# Gallus gallus RING-type E3 ubiquitin transferase (BRCA1) [A0A8V1A3R7]

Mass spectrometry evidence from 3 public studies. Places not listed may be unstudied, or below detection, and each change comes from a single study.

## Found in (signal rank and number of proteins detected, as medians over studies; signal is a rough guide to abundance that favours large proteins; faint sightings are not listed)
* DT40 cells: #4100 of 6100 (1 study)

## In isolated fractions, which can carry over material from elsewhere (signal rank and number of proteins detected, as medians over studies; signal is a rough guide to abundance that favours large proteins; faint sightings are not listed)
* DT40 cells, chromatin: #350 of 4200 (1 study)

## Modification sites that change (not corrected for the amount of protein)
* S246 phosphorylation (A0A3Q2TYI7): 4 h incubation at 37.8 °C vs diapause — chicken embryos (blastoderm) — 1.3-fold lower (n=3)
* S268 phosphorylation (A0A3Q2TYI7): 4 h incubation at 37.8 °C vs diapause — chicken embryos (blastoderm) — 1.9-fold higher (n=3)